Title: Compounds identified in beef strip steak (Bos taurus) by untargeted LC-MS/MS

A cut of beef skeletal muscle (New York strip) was extracted and analysed by untargeted liquid chromatography–tandem mass spectrometry as part of a food survey. Names come from matching fragmentation spectra to reference libraries and cover only a small share of the metabolites present.

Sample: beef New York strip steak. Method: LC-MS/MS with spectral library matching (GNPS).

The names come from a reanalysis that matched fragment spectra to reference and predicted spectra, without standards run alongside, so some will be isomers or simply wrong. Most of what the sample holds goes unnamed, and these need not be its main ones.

Anserine
Asp-Phe
Carnosine
Histidine
Phenylalanine
Tryptophan
Tyrosine
Tyrosyl-proline
Valylproline

Carnosine and anserine are histidine-containing dipeptides that accumulate to high levels in skeletal muscle, where they buffer pH, and histidine is their precursor. Several short peptides such as Tyr-Pro and Val-Pro are also named and may arise from protein breakdown during ageing or handling of the meat.